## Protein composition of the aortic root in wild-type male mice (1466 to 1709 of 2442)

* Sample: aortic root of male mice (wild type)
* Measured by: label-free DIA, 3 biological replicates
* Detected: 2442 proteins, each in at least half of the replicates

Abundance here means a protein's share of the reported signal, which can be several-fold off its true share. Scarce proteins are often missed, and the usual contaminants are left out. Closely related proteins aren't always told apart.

Abhd16a [Q9Z1Q2]: 47 ppm; Reep5 [Q60870]: 46 ppm; Vamp2 [P63044]: 46 ppm; Pam [P97467]: 46 ppm; Rcn3 [Q8BH97]: 46 ppm; Rab5a [Q9CQD1]: 46 ppm; Cryzl2 [Q3UNZ8]: 46 ppm; Nop56 [Q9D6Z1]: 46 ppm.
Degs1 [O09005]: 46 ppm; Prpsap1 [Q9D0M1]: 46 ppm; Acad8 [Q9D7B6]: 46 ppm; Eif2s2 [Q99L45]: 46 ppm; Galk1 [Q9R0N0]: 46 ppm; Nrap [Q80XB4]: 45 ppm; Mia2 [Q91ZV0]: 45 ppm; H6pd [Q8CFX1]: 45 ppm.
Cryz [P47199]: 45 ppm; Rtn4ip1 [Q924D0]: 45 ppm; Coq8a [Q60936]: 45 ppm; Acot11 [Q8VHQ9]: 45 ppm; Eif3d [O70194]: 45 ppm; Fam114a1 [Q9D281]: 45 ppm; Arhgef1 [Q61210]: 45 ppm; Scfd1 [Q8BRF7]: 45 ppm.
Crat [P47934]: 45 ppm; Plxdc2 [Q9DC11]: 45 ppm; Olfml3 [Q8BK62]: 45 ppm; Gstt1 [Q64471]: 44 ppm; Atg3 [Q9CPX6]: 44 ppm; Hdac1 [O09106]: 44 ppm; Pitrm1 [Q8K411]: 44 ppm; Fxr1 [Q61584]: 44 ppm.
Tsg101 [Q61187]: 44 ppm; Fahd2a [Q3TC72]: 44 ppm; Mlec [Q6ZQI3]: 44 ppm; Hint1 [P70349]: 44 ppm; Hkdc1/Hk2 [Q91W97]: 43 ppm; Cbx3 [P23198]: 43 ppm; Pfn2 [Q9JJV2]: 43 ppm; Wasf2 [Q8BH43]: 43 ppm.
Ppp2r5a [Q6PD03]: 43 ppm; Erap1 [Q9EQH2]: 43 ppm; Gmps [Q3THK7]: 43 ppm; Pdgfrb [P05622]: 43 ppm; Psip1 [Q99JF8]: 43 ppm; Nmt1 [O70310]: 43 ppm; Ttc39b [Q8BYY4]: 43 ppm; Mpp1 [P70290]: 43 ppm.
Tpr [F6ZDS4]: 43 ppm; Rcn1 [Q05186]: 43 ppm; Setd7 [Q8VHL1]: 43 ppm; Tmx2 [Q9D710]: 43 ppm; Txnrd1 [Q9JMH6]: 43 ppm; Pin1 [Q9QUR7]: 43 ppm; Inpp4a [Q9EPW0]: 43 ppm; Ppa2 [Q91VM9]: 43 ppm.
Smarcc2 [Q6PDG5]: 43 ppm; Sf3b1 [Q99NB9]: 43 ppm; Lrch3 [Q8BVU0]: 43 ppm; Myh3 [P13541]: 43 ppm; Btf3l4 [Q9CQH7]: 43 ppm; F2 [P19221]: 43 ppm; Nudc [O35685]: 42 ppm; Snx1 [Q9WV80]: 42 ppm.
Ttr [P07309]: 42 ppm; Eif3m [Q99JX4]: 42 ppm; Pofut2 [Q8VHI3]: 42 ppm; Cpe [Q00493]: 42 ppm; Osbp [Q3B7Z2]: 42 ppm; Rasl12 [Q08AT1]: 42 ppm; P4ha1 [Q60715]: 42 ppm; Thrap3 [Q569Z6]: 42 ppm.
Nfkb1 [P25799]: 42 ppm; Myef2 [Q8C854]: 42 ppm; Pdcl3 [Q8BVF2]: 42 ppm; Gnpda2 [Q9CRC9]: 42 ppm; Itpa [Q9D892]: 42 ppm; Trap1 [Q9CQN1]: 42 ppm; Mapre3 [Q6PER3]: 42 ppm; Bsg [P18572]: 42 ppm.
Smu1 [Q3UKJ7]: 42 ppm; Nup93 [Q8BJ71]: 42 ppm; Tbl2 [Q9R099]: 42 ppm; Me3 [Q8BMF3]: 42 ppm; Slc4a1 [P04919]: 41 ppm; Ssrp1 [Q08943]: 41 ppm; Rps15 [P62843]: 41 ppm; Synm [Q70IV5]: 41 ppm.
Mrc2 [Q64449]: 41 ppm; Cops7a [Q9CZ04]: 41 ppm; Ppp1r9b [Q6R891]: 41 ppm; Psme2 [P97372]: 41 ppm; Vps25 [Q9CQ80]: 41 ppm; Farsa [Q8C0C7]: 41 ppm; Ptpn11 [P35235]: 41 ppm; Msra [Q9D6Y7]: 41 ppm.
Mtx2 [O88441]: 41 ppm; Tomm40 [Q9QYA2]: 41 ppm; Sh3bgr [Q9WUZ7]: 41 ppm; Lap3 [Q9CPY7]: 41 ppm; Npr1 [P18293]: 41 ppm; Igsf8 [Q8R366]: 41 ppm; Steap4 [Q923B6]: 41 ppm; Fkbp8 [O35465]: 41 ppm.
Eppk1 [Q8R0W0]: 41 ppm; Rab4b [Q91ZR1]: 41 ppm; Eif3e [P60229]: 41 ppm; Snx2 [Q9CWK8]: 40 ppm; Bcs1l [Q9CZP5]: 40 ppm; Fmnl3/Fmnl2 [Q6ZPF4]: 40 ppm; Ctnnb1 [Q02248]: 40 ppm; Snx6 [Q6P8X1]: 40 ppm.
Supt16h [Q920B9]: 40 ppm; Ccny [Q8BGU5]: 40 ppm; Pgm3 [Q9CYR6]: 40 ppm; Angptl7 [Q8R1Q3]: 40 ppm; Tmed4 [Q8R1V4]: 40 ppm; Spon1 [Q8VCC9]: 39 ppm; Smc3 [Q9CW03]: 39 ppm; Itih2 [Q61703]: 39 ppm.
Chd4 [Q6PDQ2]: 39 ppm; Tln2 [Q71LX4]: 39 ppm; Rbbp4 [Q60972]: 39 ppm; Prkcsh [O08795]: 39 ppm; Zbtb20 [Q8K0L9]: 39 ppm; Pgls [Q9CQ60]: 39 ppm; Scamp1 [Q8K021]: 39 ppm; Popdc1 [Q9ES83]: 39 ppm.
Cops3 [O88543]: 39 ppm; Nop58 [Q6DFW4]: 39 ppm; Cpne1 [Q8C166]: 39 ppm; Nt5c [Q9JM14]: 39 ppm; Stam [P70297]: 38 ppm; Irf2bpl [Q8K3X4]: 38 ppm; Eif3b [Q8JZQ9]: 38 ppm; Poglut1 [Q8BYB9]: 38 ppm.
Snrpn/Snrpb [P63163]: 38 ppm; Macroh2a2 [Q8CCK0]: 38 ppm; Itih5 [Q8BJD1]: 38 ppm; Ap1g1 [P22892]: 38 ppm; Atp13a1 [Q9EPE9]: 38 ppm; Nlrx1 [Q3TL44]: 38 ppm; Itga6 [Q61739]: 38 ppm; Rarres2 [Q9DD06]: 38 ppm.
Alad [P10518]: 38 ppm; Rrad [O88667]: 38 ppm; Selenof [Q9ERR7]: 38 ppm; Atp1a4/Atp1a1/Atp12a/… [Q9WV27]: 38 ppm; Atl2 [Q6PA06]: 38 ppm; Arhgdib [Q61599]: 38 ppm; Htra2/Htra4 [Q9JIY5]: 37 ppm; Scyl1 [Q9EQC5]: 37 ppm.
Itih4 [A6X935]: 37 ppm; Arpin [Q9D0A3]: 37 ppm; Ahcyl2/Ahcyl1 [Q68FL4]: 37 ppm; Fam3c [Q91VU0]: 37 ppm; Vps29 [Q9QZ88]: 37 ppm; Bdh1 [Q80XN0]: 37 ppm; G3bp2 [P97379]: 37 ppm; Dynlrb1 [P62627]: 37 ppm.
Map3k20 [Q9ESL4]: 37 ppm; Inpp5a [Q7TNC9]: 37 ppm; Hspa12a [Q8K0U4]: 37 ppm; Dsg2 [O55111]: 37 ppm; Limd1 [Q9QXD8]: 37 ppm; Zmpste24 [Q80W54]: 37 ppm; Cyb5r1 [Q9DB73]: 37 ppm; Dnajc11 [Q5U458]: 37 ppm.
Exoc3 [Q6KAR6]: 37 ppm; Bax [Q07813]: 37 ppm; S100a4 [P07091]: 37 ppm; Ltf [P08071]: 37 ppm; Pycr1/Pycr2 [Q922W5]: 37 ppm; Mta2 [Q9R190]: 37 ppm; Tomm34 [Q9CYG7]: 37 ppm; Wfs1 [P56695]: 36 ppm.
Ndufs5 [Q99LY9]: 36 ppm; Psme1 [P97371]: 36 ppm; Ecpas [Q6PDI5]: 36 ppm; Lgals9 [O08573]: 36 ppm; Adprh [P54923]: 36 ppm; Slc25a13 [Q9QXX4]: 36 ppm; Nomo1 [Q6GQT9]: 36 ppm; Eps8l2 [Q99K30]: 36 ppm.
Slc27a1 [Q60714]: 36 ppm; Vps4b [P46467]: 36 ppm; Dkc1 [Q9ESX5]: 36 ppm; Rprd1b/Rprd1a [Q9CSU0]: 36 ppm; Dnm2 [P39054]: 36 ppm; Dhrs1 [Q99L04]: 36 ppm; Slc2a4 [P14142]: 36 ppm; Ndufb3 [Q9CQZ6]: 36 ppm.
Pakap [O54931]: 36 ppm; Ilvbl [Q8BU33]: 36 ppm; Snx3 [O70492]: 36 ppm; Gsk3a [Q2NL51]: 36 ppm; Nxn [P97346]: 36 ppm; Adcy6/Adcy5 [Q01341]: 36 ppm; Dhrs4 [Q99LB2]: 35 ppm; Crtc3 [Q91X84]: 35 ppm.
Rpl32 [P62911]: 35 ppm; Tnik/Mink1/Map4k4 [P83510]: 35 ppm; Tmem143 [Q8VD26]: 35 ppm; Plekhg3 [Q4VAC9]: 35 ppm; Tecrl [Q8BFZ1]: 35 ppm; Parp3 [Q3ULW8]: 35 ppm; Lamp1 [P11438]: 35 ppm; Pmm2 [Q9Z2M7]: 35 ppm.
Hmgcs2 [P54869]: 35 ppm; Ncstn [P57716]: 35 ppm; Map1a [Q9QYR6]: 35 ppm; Smarca2 [Q6DIC0]: 35 ppm; Apex1 [P28352]: 35 ppm; Rab8b [P61028]: 35 ppm; Gbp2 [Q9Z0E6]: 34 ppm; Pdcd5 [P56812]: 34 ppm.
Samhd1 [Q60710]: 34 ppm; Ag2 [Q3UPL5]: 34 ppm; Rab22a/Rab31 [P35285]: 34 ppm; Exoc8 [Q6PGF7]: 34 ppm; Trim47 [Q8C0E3]: 34 ppm; Tom1l2 [Q5SRX1]: 34 ppm; Eif3f [Q9DCH4]: 34 ppm; Ppp5c [Q60676]: 34 ppm.
Fbn2 [Q61555]: 34 ppm; Hprt1 [P00493]: 34 ppm; Nit1 [Q8VDK1]: 34 ppm; Psmd13 [Q9WVJ2]: 34 ppm; Yars1 [Q91WQ3]: 34 ppm; Dek [Q7TNV0]: 34 ppm; Ltbp2 [O08999]: 34 ppm; Zc2hc1a [Q8BJH1]: 34 ppm.
Prkag1 [O54950]: 34 ppm; Emc1 [Q8C7X2]: 34 ppm; Gmppa [Q922H4]: 34 ppm; Sptb [P15508]: 34 ppm; Cops4 [O88544]: 34 ppm; Acot13 [Q9CQR4]: 34 ppm; Hnrnpll [Q921F4]: 33 ppm; Nolc1 [E9Q5C9]: 33 ppm.
Pdp1 [Q3UV70]: 33 ppm; H2-D1/H2-Q10 [P01899]: 33 ppm; Cbr1 [P48758]: 33 ppm; Ppp6c [Q9CQR6]: 33 ppm.